## MSN – Moesin in Macaca mulatta

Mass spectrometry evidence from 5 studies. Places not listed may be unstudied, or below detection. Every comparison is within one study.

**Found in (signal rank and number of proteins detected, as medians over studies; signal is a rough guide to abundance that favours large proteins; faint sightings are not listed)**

spleen [no. 59 of 6400 (1 study)]
lung [no. 99 of 6200 (1 study)]
aortic arch [no. 150 of 4800 (1 study)]
thymus [no. 180 of 6800 (1 study)]
ileocecum [no. 210 of 5300 (1 study)]
thyroid gland [no. 200 of 5000 (1 study)]
pituitary gland [no. 250 of 7200 (1 study)]
carotid artery [no. 200 of 4500 (1 study)]
fallopian tube [no. 240 of 6400 (1 study)]
femoral artery [no. 200 of 3500 (1 study)]
uterus [no. 250 of 4800 (1 study)]
ovary [no. 260 of 4400 (1 study)]
cecum [no. 340 of 6500 (1 study)]
stomach [no. 350 of 6600 (1 study)]
femoral vein [no. 250 of 3300 (1 study)]
duodenum [no. 370 of 5900 (1 study)]
facial skin [no. 300 of 3400 (1 study)]
adrenal gland [no. 450 of 7100 (1 study)]
kidney [no. 530 of 5900 (1 study)]
heart [no. 440 of 3300 (1 study)]
hypothalamus [no. 730 of 6100 (1 study)]
skin of back [no. 850 of 5300 (1 study)]
dorsolateral prefrontal cortex [no. 440 of 1100 (1 study)]
primary visual cortex [no. 520 of 1200 (1 study)]
frontal pole [no. 1200 of 6000 (1 study)]
hippocampus [no. 1200 of 5800 (1 study)]
cerebrospinal fluid [no. 450 of 750 (1 study)]
pancreas [no. 1200 of 5300 (1 study)]
seminal plasma [no. 680 of 1600 (1 study)]
liver [no. 1200 of 4900 (1 study)]
supramarginal gyrus [no. 1400 of 6200 (1 study)]
superior temporal gyrus [no. 1500 of 6000 (1 study)]
entorhinal cortex [no. 710 of 1300 (1 study)]
skeletal muscle [no. 1200 of 2000 (1 study)]

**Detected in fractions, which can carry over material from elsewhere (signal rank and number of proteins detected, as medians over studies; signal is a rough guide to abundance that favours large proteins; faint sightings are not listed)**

lens nucleus, water-insoluble fraction [no. 61 of 270 (1 study)]

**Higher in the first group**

ovary of female rhesus macaques; elderly (23-27 years) vs juvenile (3 years): 1.7× (n=4)